Vitis vinifera T-complex protein 1 subunit delta (VIT_17s0000g03040)

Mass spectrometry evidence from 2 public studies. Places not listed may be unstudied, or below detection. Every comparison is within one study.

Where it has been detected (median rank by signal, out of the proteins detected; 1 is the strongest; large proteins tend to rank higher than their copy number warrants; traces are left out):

* berry mesocarp; no. 340 of 1400 (1 study)
* berry skin; no. 310 of 1000 (1 study)
* berry skin (Vitis vinifera with Vitis berlandieri with Vitis riparia); no. 410 of 1000 (1 study)
* berry skin (Vitis vinifera with Vitis labrusca); no. 450 of 820 (1 study)